CTSA, Lysosomal protective protein, Bos taurus

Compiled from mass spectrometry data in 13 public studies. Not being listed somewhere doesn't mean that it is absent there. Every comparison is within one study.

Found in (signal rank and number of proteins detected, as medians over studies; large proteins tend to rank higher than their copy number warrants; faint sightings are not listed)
- vitreous humor: #260 of 1200 (1 study)
- granulosa cells: #890 of 4100 (1 study)
- liver: #410 of 720 (1 study)
- anterior pituitary: #960 of 3800 (1 study)
- testis: #1100 of 4400 (1 study)
- blastocyst: #850 of 2300 (1 study)
- corpus luteum: #1100 of 1700 (1 study)
- rumen epithelium: #1600 of 3000 (1 study)
- submandibular gland: #1700 of 3100 (1 study)
- kidney: #2200 of 5200 (1 study)
- arcuate nucleus: #2600 of 4300 (1 study)

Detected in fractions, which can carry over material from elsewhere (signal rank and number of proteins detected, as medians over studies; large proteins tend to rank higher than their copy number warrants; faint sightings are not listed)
- vitreous humor, extracellular vesicles: #110 of 970 (1 study)
- seminal plasma, extracellular vesicles: #260 of 1800 (1 study)

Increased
- corpus luteum of German Fleckvieh dairy cows; estrous cycle day 8-12 vs day 5-7: 2.4× (n=8)
- corpus luteum of German Fleckvieh dairy cows; estrous cycle day >18 vs day 13-17 (regression): 3.4× (n=8)
- primary bovine myoblast lines derived from skeletal muscle and expanded in culture; conventional differentiation medium vs undifferentiated myoblasts in myoblast medium: 1.7× (n=2)

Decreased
- anterior pituitary gland of 21-week-old Angus heifer calves; high plane of nutrition vs moderate plane of nutrition: 2.2× (n=12)